PF3D7_0611800, Uncharacterized protein in Plasmodium falciparum [C6KSW2]

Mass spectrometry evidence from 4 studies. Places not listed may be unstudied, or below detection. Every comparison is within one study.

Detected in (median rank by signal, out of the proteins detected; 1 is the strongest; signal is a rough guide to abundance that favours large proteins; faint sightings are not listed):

* gametocytes  #480 of 4300 (1 study)
* asexual blood stage (Plasmodium falciparum with Homo sapiens)  #1800 of 5900 (1 study)
* cultured cells  #1500 of 3800 (2 studies, 1300 to 1600)

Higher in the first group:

* GID1 knockout vs wild type, in Plasmodium falciparum parasites in cultured human red blood cells, whole cell lysate: 1.5× (n=5)
* GID2 knockout vs wild type, in Plasmodium falciparum parasites in cultured human red blood cells, whole cell lysate: 1.9× (n=5)

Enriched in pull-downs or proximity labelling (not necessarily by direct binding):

* PHD2-GFP pull-down vs control beads, in GFP-trap pull-downs from nuclear extract of mixed-stage asexual Plasmodium falciparum 3D7 parasites: 6× (n=4)
* BDP1-GFP pull-down vs control beads, in GFP-trap pull-downs from nuclear extract of mixed-stage asexual Plasmodium falciparum 3D7 parasites: 2.4× (n=4)